Homo sapiens Divergent protein kinase domain 1A (FAM69A)

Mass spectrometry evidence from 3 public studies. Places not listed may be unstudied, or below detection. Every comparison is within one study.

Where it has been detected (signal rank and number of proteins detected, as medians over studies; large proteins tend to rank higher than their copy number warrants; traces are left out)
- LM2 cells: no. 3300 of 7400 (1 study)
- kidney tubular epithelial cells: no. 6400 of 9200 (1 study)

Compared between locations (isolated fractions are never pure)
- membrane/organelle fraction vs cytosol, resting cells — Homo sapiens CD4+ T cells — 3.8x higher (n=3)